**Danio rerio si:ch211-216l23.2 Si:ch211-216l23.2**

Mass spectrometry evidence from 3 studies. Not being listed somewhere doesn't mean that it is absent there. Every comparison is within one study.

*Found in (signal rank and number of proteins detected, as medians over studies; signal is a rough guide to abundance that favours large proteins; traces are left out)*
* embryo [no. 2100 of 7700 (1 study)]
* PAC2 cells [no. 3000 of 6400 (1 study)]
* liver [no. 3000 of 5200 (1 study)]